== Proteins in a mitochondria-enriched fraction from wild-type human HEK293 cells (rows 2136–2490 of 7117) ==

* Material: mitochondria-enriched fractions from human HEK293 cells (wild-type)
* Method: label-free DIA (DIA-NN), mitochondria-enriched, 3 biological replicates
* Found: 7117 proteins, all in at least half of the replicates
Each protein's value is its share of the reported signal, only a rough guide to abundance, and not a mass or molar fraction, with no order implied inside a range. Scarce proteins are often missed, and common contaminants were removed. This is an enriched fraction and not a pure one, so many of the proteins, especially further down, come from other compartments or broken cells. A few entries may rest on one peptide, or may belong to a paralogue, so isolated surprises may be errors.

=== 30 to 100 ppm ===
ABI1 (Abl interactor 1) [Q8IZP0]; ACBD3 (Golgi resident protein GCP60) [Q9H3P7]; ACSS1 (Acetyl-coenzyme A synthetase 2-like, mitochondrial) [Q9NUB1]; ACTL6B (Actin-like protein 6B) [O94805]; ADAMTS5 (A disintegrin and metalloproteinase with thrombospondin motifs 5) [Q9UNA0]; ADCK2 (Uncharacterized aarF domain-containing protein kinase 2) [Q7Z695]; ADCY3 (Adenylate cyclase type 3) [O60266]; ADGRL2 (Adhesion G protein-coupled receptor L2) [O95490]; AIMP2 (Aminoacyl tRNA synthase complex-interacting multifunctional protein 2) [Q13155]; AIP (AH receptor-interacting protein) [O00170]; AK1 (Adenylate kinase isoenzyme 1) [P00568]; ALG12 (Dol-P-Man:Man(7)GlcNAc(2)-PP-Dol alpha-1,6-mannosyltransferase) [Q9BV10]; ALG6 (Dolichyl pyrophosphate Man9GlcNAc2 alpha-1,3-glucosyltransferase) [Q9Y672]; AP3M1 (AP-3 complex subunit mu-1) [Q9Y2T2]; APH1A (Gamma-secretase subunit APH-1A) [Q96BI3]; APLP2 (Amyloid beta precursor like protein 2) [Q06481]; ARF6 (ADP-ribosylation factor 6) [P62330].
ARMC1 (Armadillo repeat-containing protein 1) [Q9NVT9]; ASCC3 (Activating signal cointegrator 1 complex subunit 3) [Q8N3C0]; ATAD2 (ATPase family AAA domain-containing protein 2) [Q6PL18]; ATP6V1B1 (V-type proton ATPase subunit B, kidney isoform) [P15313]; B3GLCT (Beta-1,3-glucosyltransferase) [Q6Y288]; BACC1 (BPTF-associated chromatin complex component 1) [Q8IXM2]; BAIAP2L1 (BAR/IMD domain-containing adapter protein 2-like 1) [Q9UHR4]; BANF1 (Barrier-to-autointegration factor) [O75531]; BAX (Apoptosis regulator BAX) [Q07812]; BCKDHA (2-oxoisovalerate dehydrogenase subunit alpha, mitochondrial) [P12694]; BCLAF1 (Bcl-2-associated transcription factor 1) [Q9NYF8]; BMS1 (Ribosome biogenesis protein BMS1 homolog) [Q14692]; BOP1 (Ribosome biogenesis protein BOP1) [Q14137]; BRIX1 (Ribosome biogenesis protein BRX1 homolog) [Q8TDN6]; BUD31 (Protein BUD31 homolog) [P41223]; BYSL (Bystin) [Q13895]; C6orf47 (Uncharacterized protein C6orf47) [O95873].
CAD (Multifunctional protein CAD) [P27708]; CADM1 (Cell adhesion molecule 1) [Q9BY67]; CADM4 (Cell adhesion molecule 4) [Q8NFZ8]; CALD1 (Caldesmon) [Q05682]; CAP1 (Adenylyl cyclase-associated protein 1) [Q01518]; CAPN5 (Calpain-5) [O15484]; CBR1 (Carbonyl reductase [NADPH] 1) [P16152]; CCAR2 (Cell cycle and apoptosis regulator protein 2) [Q8N163]; CCDC90B (Coiled-coil domain-containing protein 90B, mitochondrial) [Q9GZT6]; CD2AP (CD2-associated protein) [Q9Y5K6]; CDC42EP1 (Cdc42 effector protein 1) [Q00587]; CDC45 (Cell division control protein 45 homolog) [O75419]; CDC73 (Parafibromin) [Q6P1J9]; CDK5RAP1 (Mitochondrial tRNA methylthiotransferase CDK5RAP1) [Q96SZ6]; CEBPZ (CCAAT/enhancer-binding protein zeta) [Q03701]; CEP135 (Centrosomal protein of 135 kDa) [Q66GS9]; CEP57 (Centrosomal protein of 57 kDa) [Q86XR8].
CFAP20 (Cilia- and flagella-associated protein 20) [Q9Y6A4]; CHAF1B (Chromatin assembly factor 1 subunit B) [Q13112]; CHAMP1 (Chromosome alignment-maintaining phosphoprotein 1) [Q96JM3]; CHERP (Calcium homeostasis endoplasmic reticulum protein) [Q8IWX8]; CHPF (Chondroitin sulfate synthase 2) [Q8IZ52]; CHSY1 (Chondroitin sulfate synthase 1) [Q86X52]; CMAS (N-acylneuraminate cytidylyltransferase) [Q8NFW8]; CNDP2 (Cytosolic non-specific dipeptidase) [Q96KP4]; CNOT10 (CCR4-NOT transcription complex subunit 10) [Q9H9A5]; COA1 (Cytochrome c oxidase assembly factor 1 homolog) [Q9GZY4]; COL14A1 (Collagen alpha-1(XIV) chain) [Q05707]; COL5A1 (Collagen alpha-1(V) chain) [P20908]; COPE (Coatomer subunit epsilon) [O14579]; COPZ1 (Coatomer subunit zeta-1) [P61923]; COQ7 (NADPH-dependent 3-demethoxyubiquinone 3-hydroxylase, mitochondrial) [Q99807]; CSTF1 (Cleavage stimulation factor subunit 1) [Q05048]; CTDNEP1 (CTD nuclear envelope phosphatase 1) [O95476].
CTNNA2 (Catenin alpha-2) [P26232]; CTPS1 (CTP synthase 1) [P17812]; CYFIP2 (Cytoplasmic FMR1-interacting protein 2) [Q96F07]; CYP2S1 (Cytochrome P450 2S1) [Q96SQ9]; DDX20 (Probable ATP-dependent RNA helicase DDX20) [Q9UHI6]; DDX49 (Probable ATP-dependent RNA helicase DDX49) [Q9Y6V7]; DGAT1 (Diacylglycerol O-acyltransferase 1) [O75907]; DHRS13 (Dehydrogenase/reductase SDR family member 13) [Q6UX07]; DHTKD1 (2-oxoadipate dehydrogenase complex component E1) [Q96HY7]; DIS3 (Exosome complex exonuclease RRP44) [Q9Y2L1]; DMAC2L (ATP synthase subunit s, mitochondrial) [Q99766]; DNAJC14 (DnaJ homolog subfamily C member 14) [Q6Y2X3]; DNMT1 (DNA (cytosine-5)-methyltransferase 1) [P26358]; DNTTIP2 (Deoxynucleotidyltransferase terminal-interacting protein 2) [Q5QJE6]; DYNC1LI1 (Cytoplasmic dynein 1 light intermediate chain 1) [Q9Y6G9]; EARS2 (Nondiscriminating glutamyl-tRNA synthetase EARS2, mitochondrial) [Q5JPH6]; ECPAS (Proteasome adapter and scaffold protein ECM29) [Q5VYK3].
EIF3L (Eukaryotic translation initiation factor 3 subunit L) [Q9Y262]; EIF4G2 (Eukaryotic translation initiation factor 4 gamma 2) [P78344]; ELAC2 (Zinc phosphodiesterase ELAC protein 2) [Q9BQ52]; EML4 (Echinoderm microtubule-associated protein-like 4) [Q9HC35]; ENY2 (Transcription and mRNA export factor ENY2) [Q9NPA8]; EPS8L2 (Epidermal growth factor receptor kinase substrate 8-like protein 2) [Q9H6S3]; ETF1 (Eukaryotic peptide chain release factor subunit 1) [P62495]; EWSR1 (RNA-binding protein EWS) [Q01844]; EXOC7 (Exocyst complex component 7) [Q9UPT5]; EXOSC2 (Exosome complex component RRP4) [Q13868]; EXOSC5 (Exosome complex component RRP46) [Q9NQT4]; FAM120A (Constitutive coactivator of PPAR-gamma-like protein 1) [Q9NZB2]; FAM91A1 (Protein FAM91A1) [Q658Y4]; FDX1 (Adrenodoxin, mitochondrial) [P10109]; FHL1 (Four and a half LIM domains protein 1) [Q13642]; FIBP (Acidic fibroblast growth factor intracellular-binding protein) [O43427]; FIP1L1 (Pre-mRNA 3'-end-processing factor FIP1) [Q6UN15].
FKBP4 (Peptidyl-prolyl cis-trans isomerase FKBP4) [Q02790]; FRG1 (Protein FRG1) [Q14331]; FUCA1 (Tissue alpha-L-fucosidase) [P04066]; FZD6 (Frizzled-6) [O60353]; FZD7 (Frizzled-7) [O75084]; G3BP2 (Ras GTPase-activating protein-binding protein 2) [Q9UN86]; GALNT11 (Polypeptide N-acetylgalactosaminyltransferase 11) [Q8NCW6]; GAPVD1 (GTPase-activating protein and VPS9 domain-containing protein 1) [Q14C86]; GBF1 (Golgi-specific brefeldin A-resistance guanine nucleotide exchange factor 1) [Q92538]; GCC2 (GRIP and coiled-coil domain-containing protein 2) [Q8IWJ2]; GDE1 (Glycerophosphodiester phosphodiesterase 1) [Q9NZC3]; GNPTG (N-acetylglucosamine-1-phosphotransferase subunit gamma) [Q9UJJ9]; GOLGA3 (Golgin subfamily A member 3) [Q08378]; GOLPH3 (Golgi phosphoprotein 3) [Q9H4A6]; GOSR2 (Golgi SNAP receptor complex member 2) [O14653]; GPAM (Glycerol-3-phosphate acyltransferase 1, mitochondrial) [Q9HCL2]; GRPEL2 (GrpE protein homolog 2, mitochondrial) [Q8TAA5].
GSN (Gelsolin) [P06396]; GTF3C3 (General transcription factor 3C polypeptide 3) [Q9Y5Q9]; GTPBP3 (5-taurinomethyluridine-[tRNA] synthase subunit GTPB3, mitochondrial) [Q969Y2]; GULP1 (PTB domain-containing engulfment adapter protein 1) [Q9UBP9]; HDAC1 (Histone deacetylase 1) [Q13547]; HECTD1 (E3 ubiquitin-protein ligase HECTD1) [Q9ULT8]; HERC2 (E3 ubiquitin-protein ligase HERC2) [O95714]; HOMER1 (Homer protein homolog 1) [Q86YM7]; HSPA6 (Heat shock 70 kDa protein 6) [P17066]; HSPBP1 (Hsp70-binding protein 1) [Q9NZL4]; HTATSF1 (17S U2 SnRNP complex component HTATSF1) [O43719]; HVCN1 (Voltage-gated hydrogen channel 1) [Q96D96]; IDE (Insulin-degrading enzyme) [P14735]; IFIT1B (Protein IFIT1 homolog B) [Q5T764]; INPP5A (Inositol polyphosphate-5-phosphatase A) [Q14642]; INSR (Insulin receptor) [P06213]; ITCH (E3 ubiquitin-protein ligase Itchy homolog) [Q96J02].
ITGA2 (Integrin alpha-2) [P17301]; ITM2C (Integral membrane protein 2C) [Q9NQX7]; JPT1 (Jupiter microtubule associated homolog 1) [Q9UK76]; KARS1 (Lysine--tRNA ligase) [Q15046]; KCT2 (Keratinocyte-associated transmembrane protein 2) [Q8NC54]; KIFBP (KIF-binding protein) [Q96EK5]; KLC2 (Kinesin light chain 2) [Q9H0B6]; KPNA1 (Importin subunit alpha-5) [P52294]; LAMA1 (Laminin subunit alpha-1) [P25391]; LAMB1 (Laminin subunit beta-1) [P07942]; LAMTOR2 (Ragulator complex protein LAMTOR2) [Q9Y2Q5]; LARP4 (La-related protein 4) [Q71RC2]; LARP4B (La-related protein 4B) [Q92615]; LMBR1L (Protein LMBR1L) [Q6UX01]; LRRC40 (Leucine-rich repeat-containing protein 40) [Q9H9A6]; LRRC47 (Leucine-rich repeat-containing protein 47) [Q8N1G4]; LSR (Lipolysis-stimulated lipoprotein receptor) [Q86X29].
LTA4H (Leukotriene A-4 hydrolase) [P09960]; LYAR (Cell growth-regulating nucleolar protein) [Q9NX58]; MAN1A1 (Mannosyl-oligosaccharide 1,2-alpha-mannosidase IA) [P33908]; MANF (Mesencephalic astrocyte-derived neurotrophic factor) [P55145]; MAP1B (Microtubule-associated protein 1B) [P46821]; MAP4 (Microtubule-associated protein 4) [P27816]; MARCKSL1 (MARCKS-related protein) [P49006]; MCCC1 (Methylcrotonoyl-CoA carboxylase subunit alpha, mitochondrial) [Q96RQ3]; MDN1 (Midasin) [Q9NU22]; MEGF8 (Multiple epidermal growth factor-like domains protein 8) [Q7Z7M0]; MELTF (Melanotransferrin) [P08582]; METTL15 (12S rRNA N(4)-cytidine methyltransferase METTL15) [A6NJ78]; METTL17 (Ribosome assembly protein METTL17, mitochondrial) [Q9H7H0]; MFN1 (Mitofusin-1) [Q8IWA4]; MFSD1 (Lysosomal dipeptide transporter MFSD1) [Q9H3U5]; MFSD5 (Molybdate-anion transporter) [Q6N075]; MIEF1 (Mitochondrial dynamics protein MIEF1) [Q9NQG6].
MLYCD (Malonyl-CoA decarboxylase, mitochondrial) [O95822]; MMTAG2 (Multiple myeloma tumor-associated protein 2) [Q9BU76]; MON2 (Protein MON2 homolog) [Q7Z3U7]; MPRIP (Myosin phosphatase Rho-interacting protein) [Q6WCQ1]; MRPL4 (Large ribosomal subunit protein uL4m) [Q9BYD3]; MRPS33 (Small ribosomal subunit protein mS33) [Q9Y291]; MSRB2 (Methionine-R-sulfoxide reductase B2, mitochondrial) [Q9Y3D2]; MT-ND5 (NADH-ubiquinone oxidoreductase chain 5) [P03915]; MTFR1 (Mitochondrial fission regulator 1) [Q15390]; MYH14 (Myosin-14) [Q7Z406]; MYO5A (Unconventional myosin-Va) [Q9Y4I1]; MYORG (Myogenesis-regulating glycosidase) [Q6NSJ0]; NAMPT (Nicotinamide phosphoribosyltransferase) [P43490]; NAP1L1 (Nucleosome assembly protein 1-like 1) [P55209]; NARS1 (Asparagine--tRNA ligase, cytoplasmic) [O43776]; NAXE (NAD(P)H-hydrate epimerase) [Q8NCW5]; NCR3LG1 (Natural cytotoxicity triggering receptor 3 ligand 1) [Q68D85].
NDST2 (Bifunctional heparan sulfate N-deacetylase/N-sulfotransferase 2) [P52849]; NECAP2 (Adaptin ear-binding coat-associated protein 2) [Q9NVZ3]; NEDD4L (E3 ubiquitin-protein ligase NEDD4-like) [Q96PU5]; NEMF (Ribosome quality control complex subunit NEMF) [O60524]; NID1 (Nidogen-1) [P14543]; NOB1 (RNA-binding protein NOB1) [Q9ULX3]; NOC2L (Nucleolar complex protein 2 homolog) [Q9Y3T9]; NSD3 (Histone-lysine N-methyltransferase NSD3) [Q9BZ95]; NT5DC3 (5'-nucleotidase domain-containing protein 3) [Q86UY8]; NTHL1 (Endonuclease III-like protein 1) [P78549]; NUDT16L1 (Tudor-interacting repair regulator protein) [Q9BRJ7]; NUFIP2 (FMR1-interacting protein NUFIP2) [Q7Z417]; NUP42 (Nucleoporin NUP42) [O15504]; NUP50 (Nuclear pore complex protein Nup50) [Q9UKX7]; OCLN (Occludin) [Q16625]; ODF2 (Outer dense fiber protein 2) [Q5BJF6]; OLA1 (Obg-like ATPase 1) [Q9NTK5].
OSBPL3 (Oxysterol-binding protein-related protein 3) [Q9H4L5]; OSBPL9 (Oxysterol-binding protein-related protein 9) [Q96SU4]; P3H2 (Prolyl 3-hydroxylase 2) [Q8IVL5]; PAF1 (RNA polymerase II-associated factor 1 homolog) [Q8N7H5]; PALLD (Palladin) [Q8WX93]; PALM (Paralemmin-1) [O75781]; PALM2AKAP2 (PALM2-AKAP2 fusion protein) [Q9Y2D5]; PARD3 (Partitioning defective 3 homolog) [Q8TEW0]; PAWR (PRKC apoptosis WT1 regulator protein) [Q96IZ0]; PDK2 ([Pyruvate dehydrogenase (acetyl-transferring)] kinase isozyme 2, mitochondrial) [Q15119]; PDLIM7 (PDZ and LIM domain protein 7) [Q9NR12]; PDP1 ([Pyruvate dehydrogenase [acetyl-transferring]]-phosphatase 1, mitochondrial) [Q9P0J1]; PDSS2 (All trans-polyprenyl-diphosphate synthase PDSS2) [Q86YH6]; PEDS1 (Plasmanylethanolamine desaturase 1) [A5PLL7]; PET100 (Protein PET100 homolog, mitochondrial) [P0DJ07]; PEX11G (Peroxisomal membrane protein 11C) [Q96HA9]; PEX16 (Peroxisomal membrane protein PEX16) [Q9Y5Y5].
PFDN1 (Prefoldin subunit 1) [O60925]; PFKP (ATP-dependent 6-phosphofructokinase, platelet type) [Q01813]; PGLS (6-phosphogluconolactonase) [O95336]; PGP (Glycerol-3-phosphate phosphatase) [A6NDG6]; PHF2 (Lysine-specific demethylase PHF2) [O75151]; PI4K2B (Phosphatidylinositol 4-kinase type 2-beta) [Q8TCG2]; PIGX (GPI alpha-1,4-mannosyltransferase I, stabilizing subunit) [Q8TBF5]; PKP4 (Plakophilin-4) [Q99569]; POLA2 (DNA polymerase alpha subunit B) [Q14181]; POLR1C (DNA-directed RNA polymerases I and III subunit RPAC1) [O15160]; POLR2A (DNA-directed RNA polymerase II subunit RPB1) [P24928]; POMT1 (Protein O-mannosyl-transferase 1) [Q9Y6A1]; PPIG (Peptidyl-prolyl cis-trans isomerase G) [Q13427]; PPP2R2A (Serine/threonine-protein phosphatase 2A 55 kDa regulatory subunit B alpha isoform) [P63151]; PPP3CA (Protein phosphatase 3 catalytic subunit alpha) [Q08209]; PRORP (Mitochondrial ribonuclease P catalytic subunit) [O15091]; PRPF4 (U4/U6 small nuclear ribonucleoprotein Prp4) [O43172].
PSMA3 (Proteasome subunit alpha type-3) [P25788]; PSMD11 (26S proteasome non-ATPase regulatory subunit 11) [O00231]; PSMD14 (26S proteasome non-ATPase regulatory subunit 14) [O00487]; PSME1 (Proteasome activator complex subunit 1) [Q06323]; PSME3 (Proteasome activator complex subunit 3) [P61289]; PSMF1 (Proteasome inhibitor PI31 subunit) [Q92530]; PTPN11 (Tyrosine-protein phosphatase non-receptor type 11) [Q06124]; QTRT1 (Queuine tRNA-ribosyltransferase catalytic subunit 1) [Q9BXR0]; RAB1B (Ras-related protein Rab-1B) [Q9H0U4]; RAB27A (Ras-related protein Rab-27A) [P51159]; RAB8B (Ras-related protein Rab-8B) [Q92930]; RALA (Ras-related protein Ral-A) [P11233]; RARS2 (Probable arginine--tRNA ligase, mitochondrial) [Q5T160]; RBM28 (RNA-binding protein 28) [Q9NW13]; RBM34 (RNA-binding protein 34) [P42696]; REEP3 (Receptor expression-enhancing protein 3) [Q6NUK4]; REXO2 (Oligoribonuclease, mitochondrial) [Q9Y3B8].
RFTN1 (Raftlin) [Q14699]; RIDA (2-iminobutanoate/2-iminopropanoate deaminase) [P52758]; RNASEH2A (Ribonuclease H2 subunit A) [O75792]; RPA2 (Replication protein A 32 kDa subunit) [P15927]; RPF2 (Ribosome production factor 2 homolog) [Q9H7B2]; RPL34 (Large ribosomal subunit protein eL34) [P49207]; RPS7 (Small ribosomal subunit protein eS7) [P62081]; RSF1 (Remodeling and spacing factor 1) [Q96T23]; RTN4IP1 (NAD(P)H oxidoreductase RTN4IP1, mitochondrial) [Q8WWV3]; SCAF11 (Protein SCAF11) [Q99590]; SDF2 (Stromal cell-derived factor 2) [Q99470]; SDHD (Succinate dehydrogenase [ubiquinone] cytochrome b small subunit, mitochondrial) [O14521]; SEC61A2 (Protein transport protein Sec61 subunit alpha isoform 2) [Q9H9S3]; SELENOS (Selenoprotein S) [Q9BQE4]; SEPTIN2 (Septin-2) [Q15019]; SEPTIN8 (Septin-8) [Q92599]; SF3A3 (Splicing factor 3A subunit 3) [Q12874].
SGCB (Beta-sarcoglycan) [Q16585]; SGSH (N-sulphoglucosamine sulphohydrolase) [P51688]; SIN3A (Paired amphipathic helix protein Sin3a) [Q96ST3]; SLC12A9 (Solute carrier family 12 member 9) [Q9BXP2]; SLC1A3 (Excitatory amino acid transporter 1) [P43003]; SLC20A1 (Sodium-dependent phosphate transporter 1) [Q8WUM9]; SLC25A14 (Brain mitochondrial carrier protein 1) [O95258]; SLC25A25 (Mitochondrial adenyl nucleotide antiporter SLC25A25) [Q6KCM7]; SLC27A3 (Long-chain fatty acid transport protein 3) [Q5K4L6]; SLC30A6 (Zinc transporter 6) [Q6NXT4]; SLC35B1 (Solute carrier family 35 member B1) [P78383]; SLC37A3 (Sugar phosphate exchanger 3) [Q8NCC5]; SLC37A4 (Glucose-6-phosphate exchanger SLC37A4) [O43826]; SLC38A1 (Sodium-coupled neutral amino acid symporter 1) [Q9H2H9]; SLITRK5 (SLIT and NTRK-like protein 5) [O94991]; SMARCB1 (SWI/SNF-related matrix-associated actin-dependent regulator of chromatin subfamily B member 1) [Q12824]; SMC4 (Structural maintenance of chromosomes protein 4) [Q9NTJ3].
SNRPA (U1 small nuclear ribonucleoprotein A) [P09012]; SNRPB2 (U2 small nuclear ribonucleoprotein B'') [P08579]; SNTB1 (Beta-1-syntrophin) [Q13884]; SNW1 (SNW domain-containing protein 1) [Q13573]; SOD2 (Superoxide dismutase [Mn], mitochondrial) [P04179]; SRBD1 (S1 RNA-binding domain-containing protein 1) [Q8N5C6]; SREK1 (Splicing regulatory glutamine/lysine-rich protein 1) [Q8WXA9]; SRP14 (Signal recognition particle 14 kDa protein) [P37108]; SRRM1 (Serine/arginine repetitive matrix protein 1) [Q8IYB3]; SRSF10 (Serine/arginine-rich splicing factor 10) [O75494]; SRSF11 (Serine/arginine-rich splicing factor 11) [Q05519]; SSB (Lupus La protein) [P05455]; STK11IP (Serine/threonine-protein kinase 11-interacting protein) [Q8N1F8]; STX17 (Syntaxin-17) [P56962]; SUMF1 (Formylglycine-generating enzyme) [Q8NBK3]; SUMO1 (Small ubiquitin-related modifier 1) [P63165]; SVIL (Supervillin) [O95425].
SYNE2 (Nesprin-2) [Q8WXH0]; TASOR (Protein TASOR) [Q9UK61]; TCERG1 (Transcription elongation regulator 1) [O14776]; TCIRG1 (V-type proton ATPase 116 kDa subunit a 3) [Q13488]; TCTN3 (Tectonic-3) [Q6NUS6]; TJP2 (Tight junction protein 2) [Q9UDY2]; TMED2 (Transmembrane emp24 domain-containing protein 2) [Q15363]; TMED5 (Transmembrane emp24 domain-containing protein 5) [Q9Y3A6]; TMEM106B (Transmembrane protein 106B) [Q9NUM4]; TMEM63A (Mechanosensitive cation channel TMEM63A) [O94886]; TMT1B (Thiol S-methyltransferase TMT1B) [Q6UX53]; TNFRSF10B (Tumor necrosis factor receptor superfamily member 10B) [O14763]; TPD52L2 (Tumor protein D54) [O43399]; TPM1 (Tropomyosin alpha-1 chain) [P09493]; TRIP11 (Thyroid receptor-interacting protein 11) [Q15643]; TRIP12 (E3 ubiquitin-protein ligase TRIP12) [Q14669]; TRMU (Mitochondrial tRNA-specific 2-thiouridylase 1) [O75648].
TTC19 (Tetratricopeptide repeat protein 19, mitochondrial) [Q6DKK2]; UBE2K (Ubiquitin-conjugating enzyme E2 K) [P61086]; UBE4A (Ubiquitin conjugation factor E4 A) [Q14139]; UBL4A (Ubiquitin-like protein 4A) [P11441]; UBQLN4 (Ubiquilin-4) [Q9NRR5]; UBR4 (E3 ubiquitin-protein ligase UBR4) [Q5T4S7]; UBXN6 (UBX domain-containing protein 6) [Q9BZV1]; UGGT2 (UDP-glucose:glycoprotein glucosyltransferase 2) [Q9NYU1]; USP7 (Ubiquitin carboxyl-terminal hydrolase 7) [Q93009]; USP8 (Ubiquitin carboxyl-terminal hydrolase 8) [P40818]; USP9X (Ubiquitin carboxyl-terminal hydrolase 9X) [Q93008]; VAMP2 (Vesicle-associated membrane protein 2) [P63027]; VANGL1 (Vang-like protein 1) [Q8TAA9]; VARS1 (Valine--tRNA ligase) [P26640]; VLDLR (Very low-density lipoprotein receptor) [P98155]; VPS11 (Vacuolar protein sorting-associated protein 11 homolog) [Q9H270]; VPS25 (Vacuolar protein-sorting-associated protein 25) [Q9BRG1].
VTA1 (Vacuolar protein sorting-associated protein VTA1 homolog) [Q9NP79]; WARS1 (Tryptophan--tRNA ligase, cytoplasmic) [P23381]; WARS2 (Tryptophan--tRNA ligase, mitochondrial) [Q9UGM6]; WASF2 (Actin-binding protein WASF2) [Q9Y6W5]; WDR11 (WD repeat-containing protein 11) [Q9BZH6]; YARS1 (Tyrosine--tRNA ligase, cytoplasmic) [P54577]; YBX1 (Y-box-binding protein 1) [P67809]; YTHDC2 (3'-5' RNA helicase YTHDC2) [Q9H6S0]; YWHAH (14-3-3 protein eta) [Q04917]; ZDHHC12 (Palmitoyltransferase ZDHHC12) [Q96GR4]; ZDHHC6 (Palmitoyltransferase ZDHHC6) [Q9H6R6]; ZFP64 (Zinc finger protein 64) [Q9NTW7]; ZNF579 (Zinc finger protein 579) [Q8NAF0]; ZNF598 (E3 ubiquitin-protein ligase ZNF598) [Q86UK7]; ZSWIM8 (Zinc finger SWIM domain-containing protein 8) [A7E2V4].